Title: 5578313 40S ribosomal protein S5 in Aedes aegypti

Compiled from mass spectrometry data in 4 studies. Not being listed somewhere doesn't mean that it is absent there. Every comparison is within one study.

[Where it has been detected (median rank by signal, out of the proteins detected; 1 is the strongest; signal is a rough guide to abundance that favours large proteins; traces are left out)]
Aag-2 cells  rank 71 of 1400 (1 study)
midgut  rank 110 of 2900 (1 study)
Aag-2 cells (Aedes aegypti with Chikungunya virus)  rank 82 of 1300 (1 study)
embryo (Aedes aegypti with Wolbachia pipientis)  rank 300 of 1000 (1 study)
larva  rank 360 of 860 (1 study)
testis (Aedes aegypti with Wolbachia pipientis)  rank 780 of 2400 (1 study)